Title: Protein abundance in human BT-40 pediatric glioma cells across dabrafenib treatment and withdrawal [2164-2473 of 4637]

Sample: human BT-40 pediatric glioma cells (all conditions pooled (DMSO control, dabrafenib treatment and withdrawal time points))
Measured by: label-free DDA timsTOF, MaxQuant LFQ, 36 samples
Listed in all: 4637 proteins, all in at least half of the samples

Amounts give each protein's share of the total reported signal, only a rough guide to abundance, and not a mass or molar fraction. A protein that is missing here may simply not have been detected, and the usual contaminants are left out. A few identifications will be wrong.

2164. DDX42 [91 ppm]
2165. TUT7 [91 ppm]
2166. CNOT9 [91 ppm]
2167. RBM33 [91 ppm]
2168. PLIN2 [91 ppm]
2169. MIA3 [91 ppm]
2170. OSGEP [91 ppm]
2171. MRPS30 [91 ppm]
2172. PARP10 [91 ppm]
2173. POP1 [91 ppm]
2174. PUS7 [90 ppm]
2175. EXOSC10 [90 ppm]
2176. PGP [90 ppm]
2177. MOB4 [90 ppm]
2178. PAPSS2 [90 ppm]
2179. TANK [90 ppm]
2180. TIMM8A [90 ppm]
2181. THBS1 [90 ppm]
2182. ATAD1 [90 ppm]
2183. ILKAP [90 ppm]
2184. PRPF3 [90 ppm]
2185. AHCTF1 [90 ppm]
2186. GMFB [90 ppm]
2187. UCHL3 [90 ppm]
2188. TUBGCP2 [90 ppm]
2189. EMG1 [90 ppm]
2190. TBC1D15 [90 ppm]
2191. PPP4R3A [89 ppm]
2192. ACADSB [89 ppm]
2193. MRPL1 [89 ppm]
2194. ARF5 [89 ppm]
2195. NDUFAF4 [89 ppm]
2196. LAMP1 [89 ppm]
2197. CSTF1 [89 ppm]
2198. STX18 [89 ppm]
2199. SPRY4 [89 ppm]
2200. UBE2A [89 ppm]
2201. PGM2L1 [89 ppm]
2202. BCS1L [88 ppm]
2203. POLR2C [88 ppm]
2204. SAP18 [88 ppm]
2205. MARCKSL1 [88 ppm]
2206. LARP7 [88 ppm]
2207. ARHGAP18 [88 ppm]
2208. UBLCP1 [88 ppm]
2209. MRPL47 [88 ppm]
2210. CPSF7 [88 ppm]
2211. DYNLL2 [88 ppm]
2212. CUL2 [87 ppm]
2213. CUL3 [87 ppm]
2214. DHX30 [87 ppm]
2215. NAPRT [87 ppm]
2216. HEATR5B [87 ppm]
2217. CERT1 [87 ppm]
2218. CDK11B/CDK11A [87 ppm]
2219. ZNHIT6 [87 ppm]
2220. EIF2B2 [87 ppm]
2221. UQCC2 [87 ppm]
2222. EXOSC7 [87 ppm]
2223. LARP4B [87 ppm]
2224. ENY2 [87 ppm]
2225. AGFG2 [87 ppm]
2226. LRRFIP2 [87 ppm]
2227. FRMD6 [87 ppm]
2228. MRPS28 [87 ppm]
2229. RCN3 [87 ppm]
2230. SQOR [87 ppm]
2231. ENAH [87 ppm]
2232. BAG6 [87 ppm]
2233. NECTIN3 [87 ppm]
2234. EXOC7 [87 ppm]
2235. PACSIN2 [86 ppm]
2236. WDR70 [86 ppm]
2237. RPRD1A [86 ppm]
2238. UBE2O [86 ppm]
2239. HECTD1 [86 ppm]
2240. MRPS23 [86 ppm]
2241. RTCA [86 ppm]
2242. DAD1 [86 ppm]
2243. DR1 [86 ppm]
2244. UTRN [86 ppm]
2245. QDPR [86 ppm]
2246. DERA [86 ppm]
2247. CDK5 [86 ppm]
2248. SON [86 ppm]
2249. ARHGEF40 [86 ppm]
2250. HMOX2 [86 ppm]
2251. STK3 [86 ppm]
2252. METTL1 [85 ppm]
2253. KIF23 [85 ppm]
2254. DGLUCY [85 ppm]
2255. LIMD1 [85 ppm]
2256. AIDA [85 ppm]
2257. FIP1L1 [85 ppm]
2258. NCOA5 [85 ppm]
2259. PPIG [85 ppm]
2260. SORBS3 [85 ppm]
2261. PUS1 [85 ppm]
2262. ADRM1 [85 ppm]
2263. ANKRD17 [85 ppm]
2264. CTSZ [85 ppm]
2265. ECPAS [85 ppm]
2266. LARS2 [85 ppm]
2267. PRPF38A [85 ppm]
2268. RRS1 [85 ppm]
2269. ATG7 [85 ppm]
2270. AKT1 [85 ppm]
2271. PDCD11 [85 ppm]
2272. FOSL1 [85 ppm]
2273. SACS [85 ppm]
2274. SRGAP1 [85 ppm]
2275. GOPC [84 ppm]
2276. GNA11 [84 ppm]
2277. LEMD3 [84 ppm]
2278. MYD88 [84 ppm]
2279. HDHD2 [84 ppm]
2280. NRAS [84 ppm]
2281. OSBPL3 [84 ppm]
2282. SNX27 [84 ppm]
2283. ACAP2 [84 ppm]
2284. PRKCA [84 ppm]
2285. CRELD2 [84 ppm]
2286. RIMOC1 [84 ppm]
2287. EMC2 [84 ppm]
2288. NENF [84 ppm]
2289. MRPS31 [84 ppm]
2290. RAB5B [84 ppm]
2291. SHFL [84 ppm]
2292. PITHD1 [84 ppm]
2293. VCPIP1 [84 ppm]
2294. MOV10 [84 ppm]
2295. EPHX1 [84 ppm]
2296. NUDCD3 [83 ppm]
2297. GM2A [83 ppm]
2298. SUPV3L1 [83 ppm]
2299. HIKESHI [83 ppm]
2300. CCDC6 [83 ppm]
2301. WBP11 [83 ppm]
2302. UTP20 [83 ppm]
2303. SMYD5 [83 ppm]
2304. CALB2 [83 ppm]
2305. PPM1F [83 ppm]
2306. DNMBP [83 ppm]
2307. ABRAXAS2 [83 ppm]
2308. IFI35 [83 ppm]
2309. GRSF1 [82 ppm]
2310. IGFBP7 [82 ppm]
2311. PPIL4 [82 ppm]
2312. FUT8 [82 ppm]
2313. ERGIC3 [82 ppm]
2314. MON2 [82 ppm]
2315. WASHC4 [82 ppm]
2316. MTHFD2 [82 ppm]
2317. DIS3L2 [82 ppm]
2318. NECAP2 [82 ppm]
2319. SMARCAD1 [82 ppm]
2320. GEMIN5 [82 ppm]
2321. TNPO3 [82 ppm]
2322. PTRHD1 [82 ppm]
2323. ESM1 [81 ppm]
2324. METAP2 [81 ppm]
2325. RRP1 [81 ppm]
2326. GMPPA [81 ppm]
2327. SMAD5 [81 ppm]
2328. BPNT2 [81 ppm]
2329. UCK2 [81 ppm]
2330. ACAD9 [81 ppm]
2331. DAXX [81 ppm]
2332. NDUFS7 [81 ppm]
2333. LUZP1 [81 ppm]
2334. EMC1 [81 ppm]
2335. PHAX [80 ppm]
2336. DUSP3 [80 ppm]
2337. NOP16 [80 ppm]
2338. LRRC40 [80 ppm]
2339. RAB34 [80 ppm]
2340. CHP1 [80 ppm]
2341. ATM [80 ppm]
2342. LPCAT1 [80 ppm]
2343. CSNK1A1/CSNK1A1L [80 ppm]
2344. NFS1 [80 ppm]
2345. OXSM [80 ppm]
2346. NUBP1 [80 ppm]
2347. YME1L1 [80 ppm]
2348. TBCE [80 ppm]
2349. GAMT [80 ppm]
2350. IPO9 [80 ppm]
2351. ERLIN2 [80 ppm]
2352. ARMCX3 [80 ppm]
2353. ADAM9 [80 ppm]
2354. SMARCA4 [80 ppm]
2355. SYNJ2 [80 ppm]
2356. PAXX [80 ppm]
2357. MAP4K4 [80 ppm]
2358. RABGAP1 [79 ppm]
2359. RAB3B [79 ppm]
2360. STX4 [79 ppm]
2361. CTTNBP2NL [79 ppm]
2362. TBC1D13 [79 ppm]
2363. MRPL9 [79 ppm]
2364. PTBP3 [79 ppm]
2365. FDX1 [79 ppm]
2366. AKAP9 [79 ppm]
2367. PREX1 [79 ppm]
2368. POGLUT2 [79 ppm]
2369. PPP4C [79 ppm]
2370. PTPN23 [79 ppm]
2371. MMAB [79 ppm]
2372. UBE2G2 [79 ppm]
2373. WDR11 [79 ppm]
2374. PIP4P2 [79 ppm]
2375. CELF1 [79 ppm]
2376. NEDD4 [79 ppm]
2377. PPAT [78 ppm]
2378. TMEM209 [78 ppm]
2379. ANO6 [78 ppm]
2380. PITPNA [78 ppm]
2381. SYMPK [78 ppm]
2382. MRPL40 [78 ppm]
2383. RPA3 [78 ppm]
2384. BMI1 [78 ppm]
2385. MAD1L1 [78 ppm]
2386. RRM2 [78 ppm]
2387. MARK3 [78 ppm]
2388. TMED4 [78 ppm]
2389. RPRD2 [78 ppm]
2390. NOL6 [78 ppm]
2391. HCLS1 [78 ppm]
2392. NDRG3 [78 ppm]
2393. ABHD11 [78 ppm]
2394. TRAPPC3 [78 ppm]
2395. DBR1 [78 ppm]
2396. EXOSC3 [78 ppm]
2397. GNL3 [78 ppm]
2398. SSU72 [78 ppm]
2399. MRPL49 [78 ppm]
2400. ASDURF [78 ppm]
2401. VPS18 [78 ppm]
2402. FAM98A [78 ppm]
2403. PLCB3 [78 ppm]
2404. POLR1C [77 ppm]
2405. GPSM1 [77 ppm]
2406. TCIRG1 [77 ppm]
2407. PTCD3 [77 ppm]
2408. MRPS14 [77 ppm]
2409. MRPS27 [77 ppm]
2410. RBX1 [77 ppm]
2411. RBM10 [77 ppm]
2412. EIF1AD [77 ppm]
2413. DDX47 [77 ppm]
2414. NOL9 [77 ppm]
2415. HOMER3 [77 ppm]
2416. CSTF3 [77 ppm]
2417. BROX [77 ppm]
2418. TBK1 [77 ppm]
2419. SMG9 [77 ppm]
2420. FMR1 [77 ppm]
2421. ISOC2 [77 ppm]
2422. KLC2 [77 ppm]
2423. NELFE [77 ppm]
2424. DCK [77 ppm]
2425. SH3GLB1 [77 ppm]
2426. FASTKD2 [77 ppm]
2427. PPT1 [76 ppm]
2428. TMEM33 [76 ppm]
2429. MXRA7 [76 ppm]
2430. EIF2AK4 [76 ppm]
2431. ATXN2 [76 ppm]
2432. PGM3 [76 ppm]
2433. UBE2C [76 ppm]
2434. VAV2 [76 ppm]
2435. PTGES2 [76 ppm]
2436. LNPEP [76 ppm]
2437. PUM1 [76 ppm]
2438. ELMO2 [76 ppm]
2439. COX17 [76 ppm]
2440. CUTC [76 ppm]
2441. RNF213 [76 ppm]
2442. DHX36 [76 ppm]
2443. RAB32 [76 ppm]
2444. MMS19 [76 ppm]
2445. TGOLN2 [76 ppm]
2446. SPTLC2 [76 ppm]
2447. TIMM50 [76 ppm]
2448. WDR5 [76 ppm]
2449. SLC44A1 [76 ppm]
2450. SLC1A5 [76 ppm]
2451. PSMB9 [76 ppm]
2452. DNPH1 [76 ppm]
2453. ATG3 [76 ppm]
2454. AKAP8 [76 ppm]
2455. OSBPL8 [75 ppm]
2456. RNF2 [75 ppm]
2457. SYAP1 [75 ppm]
2458. GFM1 [75 ppm]
2459. FTSJ3 [75 ppm]
2460. ATG16L1 [75 ppm]
2461. DAG1 [75 ppm]
2462. LARP4 [75 ppm]
2463. ATP6V0D1 [75 ppm]
2464. PARN [75 ppm]
2465. ARHGEF1 [75 ppm]
2466. CTBP2 [75 ppm]
2467. MAPK14 [75 ppm]
2468. RBM19 [75 ppm]
2469. TIMM10 [75 ppm]
2470. TM9SF4 [75 ppm]
2471. MRPL45 [74 ppm]
2472. PPP6R2 [74 ppm]
2473. MDC1 [74 ppm]